# PG 42:8

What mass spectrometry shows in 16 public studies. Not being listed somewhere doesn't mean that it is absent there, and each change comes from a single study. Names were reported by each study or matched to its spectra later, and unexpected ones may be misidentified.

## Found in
Huh-7 Lok cells (Homo sapiens)	2 studies
kidney (Mus musculus)	2 studies
sciatic nerve (Mus musculus)	2 studies
liver (Mus musculus)	2 studies
Huh7 cells (Homo sapiens)	1 study
GSC 8-11 cells (Homo sapiens)	1 study
BT-549 cells (Homo sapiens)	1 study
prostate (Homo sapiens)	1 study
hepatocytes (Homo sapiens)	1 study
Hep3B cells (Homo sapiens)	1 study
blood plasma (Mus musculus)	1 study
retina (Mus musculus)	1 study
dorsal root ganglion (Mus musculus)	1 study
epididymal adipose tissue (Mus musculus)	1 study
cerebral cortex (Mus musculus)	1 study
skeletal muscle (Mus musculus)	1 study
Neuro2A cells (Mus musculus)	1 study
distal colon (Rattus norvegicus)	1 study
colon (Rattus norvegicus)	1 study
intestinal neoplasm (Rattus norvegicus)	1 study

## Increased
cerebral cortex of male C57BL/6J mice; aged (112 weeks) vs young (8 weeks): 3.3-fold (n=5)
femoral muscle of male C57BL/6J mice; aged (112 weeks) vs young (8 weeks): 2.6-fold (n=5)

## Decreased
human BT-549 breast cancer cells; eleostearic acid (25 µM, 8 h) vs vehicle, both with ACSL1 siRNA: 1.8-fold (n=3)
colon of rats; fish oil vs control: 13-fold (n=3)
colon of rats; fish oil vs no fish oil, both with AOM: 5.4-fold (n=3)
distal colon of rats; fish oil vs no fish oil, without tumor: 5.7-fold (n=3)
distal colon of rats; fish oil vs no fish oil, with tumor: 7-fold (n=3)